calr (Calreticulin), Danio rerio [F1Q8W8]

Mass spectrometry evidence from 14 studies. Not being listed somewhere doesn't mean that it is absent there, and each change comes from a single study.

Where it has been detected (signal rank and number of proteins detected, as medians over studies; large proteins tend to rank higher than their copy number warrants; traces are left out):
  larval trunk; #340 of 5700 (1 study)
  PAC2 cells; #440 of 6400 (1 study)
  atrium; #490 of 5300 (1 study)
  larva; #410 of 3700 (2 studies, 390 to 440)
  ventricle; #540 of 5000 (1 study)
  eye; #460 of 2700 (1 study)
  embryo; #650 of 3800 (3 studies, 120 to 660)
  liver; #860 of 5200 (1 study)
  endothelial cells; #550 of 2000 (1 study)
  tectum and habenula; #480 of 720 (1 study)
  gastrointestinal tract; #1000 of 1700 (1 study)
  sperm; #2200 of 4700 (1 study)

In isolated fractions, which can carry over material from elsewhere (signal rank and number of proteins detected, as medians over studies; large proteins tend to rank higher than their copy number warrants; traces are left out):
  retina photoreceptors, outer segments; #90 of 1000 (1 study)

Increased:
  day 28 (late stationary phase) vs day 4 (early exponential phase), in zebrafish PAC2 embryonic cell line cultured cells: 1.6-fold (n=3)
  day 18 (early stationary phase) vs day 7 (mid-exponential phase), in zebrafish PAC2 embryonic cell line cultured cells: 1.7-fold (n=3)